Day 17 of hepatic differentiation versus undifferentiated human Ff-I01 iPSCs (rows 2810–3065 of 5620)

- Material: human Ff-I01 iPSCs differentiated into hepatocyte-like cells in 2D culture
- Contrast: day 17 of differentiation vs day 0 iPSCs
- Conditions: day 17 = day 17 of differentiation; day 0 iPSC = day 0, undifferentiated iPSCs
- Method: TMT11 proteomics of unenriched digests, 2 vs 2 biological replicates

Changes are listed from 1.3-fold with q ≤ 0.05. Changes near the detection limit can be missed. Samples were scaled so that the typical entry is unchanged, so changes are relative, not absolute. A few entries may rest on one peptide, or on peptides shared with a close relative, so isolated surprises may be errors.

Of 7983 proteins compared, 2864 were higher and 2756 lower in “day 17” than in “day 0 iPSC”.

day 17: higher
- NDUFS4: 4.1x, q=0.0003
- HADH: 4.1x, q=0.0007
- PGAP6: 4.1x, q=0.002
- SDHA: 4.1x, q=0.0002
- ETHE1: 4.1x, q=0.0003
- BRI3BP: 4.1x, q=0.002
- XYLB: 4.1x, q=0.004
- PRKCZ: 4.1x, q=0.0006
- MANEA: 4.1x, q=0.003
- LAMTOR2: 4.1x, q=0.0002
- SLC23A2: 4.1x, q=0.003
- RHOG: 4.1x, q=0.0003
- RMDN2: 4.1x, q=0.008
- RAB22A: 4x, q=0.0008
- COA5: 4x, q=0.004
- GANAB: 4x, q=0.0002
- SLC45A4: 4x, q=0.009
- ERGIC2: 4x, q=0.0008
- PDHB: 4x, q=0.0002
- LONP1: 4x, q=0.0002
- PALM: 4x, q=0.003
- PPIF: 4x, q=0.001
- EGFL7: 4x, q=0.01
- TSKU: 4x, q=0.002
- SC5D: 4x, q=0.0006
- SLC35E1: 4x, q=0.002
- SEC24A: 4x, q=0.001
- HSCB: 4x, q=0.0008
- UBE4A: 4x, q=0.0003
- TOM1: 4x, q=0.0004
- TIMM10B: 4x, q=0.0004
- SLC38A9: 4x, q=0.002
- TMEM189: 4x, q=0.003
- CORO1C: 4x, q=0.0002
- CASK: 4x, q=0.0002
- E7ETU3: 4x, q=0.0002
- TIMM8A: 3.9x, q=0.0003
- PLXNB2: 3.9x, q=0.0008
- GLT8D1: 3.9x, q=0.0005
- MTARC1: 3.9x, q=0.0004
- FAM20B: 3.9x, q=0.0005
- TOLLIP: 3.9x, q=0.0003
- ACOT9: 3.9x, q=0.0002
- NAA60: 3.9x, q=0.005
- HAAO: 3.9x, q=0.005
- MYADM: 3.9x, q=0.02
- PLCE1: 3.9x, q=0.01
- AK2: 3.9x, q=0.0002
- VWA1: 3.9x, q=0.01
- IARS2: 3.9x, q=0.0002
- SNTB2: 3.9x, q=0.002
- HEMK1: 3.9x, q=0.02
- TMEM263: 3.9x, q=0.0009
- NHS: 3.9x, q=0.002
- PRKACA: 3.9x, q=0.0003
- SELENOF: 3.9x, q=0.0004
- TMEM184C: 3.9x, q=0.001
- EMC4: 3.9x, q=0.0009
- COX5A: 3.9x, q=0.0002
- MFSD10: 3.9x, q=0.002
- ERN1: 3.9x, q=0.02
- TOMM7: 3.9x, q=0.0007
- KLHDC8B: 3.9x, q=0.009
- IGF2R: 3.9x, q=0.0002
- GALNT10: 3.9x, q=0.006
- SCAMP4: 3.9x, q=0.002
- XYLT2: 3.9x, q=0.001
- SETD7: 3.9x, q=0.004
- SLC25A13: 3.9x, q=0.0002
- MIDEAS: 3.9x, q=0.002
- TMX3: 3.8x, q=0.002
- BAIAP2L1: 3.8x, q=0.0003
- SYPL1: 3.8x, q=0.002
- BSPRY: 3.8x, q=0.003
- ACSF3: 3.8x, q=0.0004
- TSPAN7: 3.8x, q=0.005
- NDUFV2: 3.8x, q=0.0002
- ATL3: 3.8x, q=0.0003
- NDUFA7: 3.8x, q=0.0005
- CACNG6: 3.8x, q=0.0007
- ECH1: 3.8x, q=0.0002
- GPAA1: 3.8x, q=0.0006
- OSBPL8: 3.8x, q=0.0003
- GNAI1: 3.8x, q=0.0004
- COL1A2: 3.8x, q=0.004
- ADAM17: 3.8x, q=0.0005
- BORCS7: 3.8x, q=0.001
- PDHA1: 3.8x, q=0.0002
- FAR2: 3.8x, q=0.002
- SNX8: 3.8x, q=0.0006
- NDUFAF5: 3.8x, q=0.002
- LEFTY1: 3.8x, q=0.0006
- CYC1: 3.8x, q=0.0004
- GCH1: 3.8x, q=0.004
- TMEM70: 3.8x, q=0.002
- MIA3: 3.8x, q=0.0002
- CLTB: 3.8x, q=0.0004
- NDUFB8: 3.8x, q=0.002
- LGALS8: 3.8x, q=0.002
- TMEM120B: 3.8x, q=0.002
- TMBIM6: 3.8x, q=0.008
- AUH: 3.8x, q=0.0003
- UQCRB: 3.8x, q=0.0003
- VPS13A: 3.7x, q=0.02
- NDUFB4: 3.7x, q=0.0006
- PEX26: 3.7x, q=0.006
- RCN1: 3.7x, q=0.0002
- IBA57: 3.7x, q=0.0006
- LIPT2: 3.7x, q=0.006
- PNPLA6: 3.7x, q=0.0005
- NDUFA9: 3.7x, q=0.0004
- DHRS1: 3.7x, q=0.0005
- IGSF8: 3.7x, q=0.0007
- SLC1A1: 3.7x, q=0.002
- SYNJ2BP: 3.7x, q=0.0003
- FARP1: 3.7x, q=0.0003
- EPPK1: 3.7x, q=0.0002
- DNMT3L: 3.7x, q=0.002
- BCKDK: 3.7x, q=0.001
- ZDHHC9: 3.7x, q=0.01
- RASSF4: 3.7x, q=0.02
- MYH14: 3.7x, q=0.0006
- DDRGK1: 3.7x, q=0.0008
- BLZF1: 3.7x, q=0.01
- NCEH1: 3.7x, q=0.004
- ACSL3: 3.7x, q=0.0002
- CNTNAP3: 3.7x, q=0.006
- TPM1: 3.7x, q=0.0007

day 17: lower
- DPF2: 3.1x, q=0.0008
- CCDC86: 3.1x, q=0.003
- USP15: 3.1x, q=0.001
- STAT6: 3.1x, q=0.003
- INPP4A: 3.1x, q=0.002
- ACP1: 3.1x, q=0.001
- METTL13: 3.1x, q=0.001
- NTAN1: 3.1x, q=0.02
- FUS: 3.1x, q=0.0004
- GPHN: 3.1x, q=0.002
- METAP1: 3.1x, q=0.0008
- KPNB1: 3x, q=0.0004
- POLR2H: 3x, q=0.0005
- DYNC2H1: 3x, q=0.003
- CSK: 3x, q=0.0007
- LIN37: 3x, q=0.01
- NPEPPS: 3x, q=0.001
- ACTR1A: 3x, q=0.002
- PGGT1B: 3x, q=0.004
- PDK1: 3x, q=0.002
- WIPI2: 3x, q=0.005
- TRIM28: 3x, q=0.0003
- NUDT2: 3x, q=0.002
- RO60: 3x, q=0.0005
- RBP1: 3x, q=0.0006
- TLK2: 3x, q=0.002
- IFT81: 3x, q=0.03
- ANK2: 3x, q=0.003
- PANK4: 3x, q=0.002
- SESTD1: 3x, q=0.004
- NEFM: 3x, q=0.002
- GAN: 3x, q=0.002
- HDHD1: 3x, q=0.007
- PIK3R2: 3x, q=0.006
- DCAF15: 3x, q=0.02
- YWHAZ: 3x, q=0.0004
- HINT1: 3x, q=0.001
- HUS1: 3x, q=0.005
- IGBP1: 3x, q=0.002
- YTHDF3: 3x, q=0.0006
- USP19: 3x, q=0.003
- E2F4: 3x, q=0.004
- SLC6A8: 3x, q=0.01
- IFT172: 3x, q=0.01
- PKN1: 3x, q=0.002
- DARS1: 3x, q=0.001
- ARID2: 3x, q=0.0008
- RTFDC1: 3x, q=0.004
- RPS16: 3x, q=0.02
- SLC4A1AP: 3x, q=0.001
- MDH1: 3x, q=0.0009
- IST1: 3x, q=0.0006
- GTF2F2: 3x, q=0.0006
- TSR2: 3x, q=0.02
- METTL21A: 3x, q=0.02
- USP14: 3x, q=0.0007
- SMARCC1: 3x, q=0.0004
- EPRS1: 3x, q=0.0003
- UAP1: 3x, q=0.004
- PLEKHO2: 3x, q=0.005
- CCDC6: 3x, q=0.0009
- ZNF428: 3x, q=0.005
- EEF1A1: 3x, q=0.001
- PHC1: 3x, q=0.02
- PDE5A: 3x, q=0.001
- PSMD5: 3x, q=0.0007
- EED: 3x, q=0.006
- CDK6: 3x, q=0.03
- MARS1: 3x, q=0.0005
- GATA4: 3x, q=0.002
- KNSTRN: 3x, q=0.006
- GPKOW: 2.9x, q=0.0009
- RNF214: 2.9x, q=0.001
- GLTP: 2.9x, q=0.03
- RAB19: 2.9x, q=0.02
- ZNF787: 2.9x, q=0.008
- ARL6: 2.9x, q=0.01
- BZW1: 2.9x, q=0.0007
- TYW3: 2.9x, q=0.03
- IRAK4: 2.9x, q=0.02
- FNTA: 2.9x, q=0.004
- CPSF6: 2.9x, q=0.003
- PFDN2: 2.9x, q=0.001
- DIS3L2: 2.9x, q=0.001
- CUEDC2: 2.9x, q=0.005
- MAP2K2: 2.9x, q=0.001
- MTA2: 2.9x, q=0.0006
- CUL1: 2.9x, q=0.0007
- EIF4ENIF1: 2.9x, q=0.002
- EIF2B1: 2.9x, q=0.002
- UBA5: 2.9x, q=0.003
- KCTD9: 2.9x, q=0.006
- CLIC4: 2.9x, q=0.0004
- SMG9: 2.9x, q=0.004
- WDR70: 2.9x, q=0.001
- KLC1: 2.9x, q=0.0005
- MADD: 2.9x, q=0.02
- LCMT1: 2.9x, q=0.0009
- NSMCE1: 2.9x, q=0.006
- EHMT1: 2.9x, q=0.0008
- IDE: 2.9x, q=0.0006
- AK6: 2.9x, q=0.03
- PPP2R5D: 2.9x, q=0.0007
- HAUS2: 2.9x, q=0.006
- UBE2D2: 2.9x, q=0.01
- NCOA1: 2.9x, q=0.03
- GNG2: 2.9x, q=0.004
- CHD7: 2.9x, q=0.0009
- PIN1: 2.9x, q=0.0007
- ANAPC7: 2.9x, q=0.002
- HTATSF1: 2.9x, q=0.0006
- COPS7A: 2.9x, q=0.005
- TRIP6: 2.9x, q=0.0009
- PDCD6IP: 2.9x, q=0.0008
- TP53RK: 2.9x, q=0.03
- ZMYM4: 2.9x, q=0.0007
- POLR1G: 2.9x, q=0.002
- FOCAD: 2.9x, q=0.004
- GCOM2: 2.9x, q=0.004
- SLC27A6: 2.9x, q=0.03
- PMVK: 2.9x, q=0.003
- CLIC1: 2.9x, q=0.002
- APEH: 2.9x, q=0.001
- TDP2: 2.9x, q=0.001
- PLXDC2: 2.9x, q=0.02
- SAV1: 2.9x, q=0.03
- TRIM36: 2.8x, q=0.007
- XPO6: 2.8x, q=0.007